Ornithine decarboxylase (odc2), Glycine max

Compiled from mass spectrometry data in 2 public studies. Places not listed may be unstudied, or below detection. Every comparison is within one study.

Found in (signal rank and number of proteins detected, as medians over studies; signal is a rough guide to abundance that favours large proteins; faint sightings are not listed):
• radicle [#470 of 3100 (1 study)]
• root [#3700 of 5500 (1 study)]

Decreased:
• flooding (2 days) vs non-flooded, in wild type [roots including hypocotyl of 4-day-old soybean seedlings, cultivar Enrei]: quantified only in WT control (n=3)
• flooding (2 days) vs non-flooded, in mutant line [roots including hypocotyl of 4-day-old soybean seedlings, flooding-tolerant mutant line]: quantified only in Mutant control (n=3)